ADP ribosylation factor like GTPase 8A (ARL8A) in Macaca fascicularis [A0A2K5UB79]

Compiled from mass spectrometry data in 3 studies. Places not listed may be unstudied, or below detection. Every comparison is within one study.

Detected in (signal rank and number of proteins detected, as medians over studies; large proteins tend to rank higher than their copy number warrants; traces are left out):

spinal cord [rank 1500 of 5200 (1 study)]
liver [rank 1500 of 4300 (1 study)]
cerebral cortex [rank 1700 of 5300 (1 study)]

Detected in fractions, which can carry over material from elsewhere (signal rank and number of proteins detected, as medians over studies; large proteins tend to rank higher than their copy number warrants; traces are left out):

cerebral cortex, synaptosomes [rank 970 of 7900 (1 study)]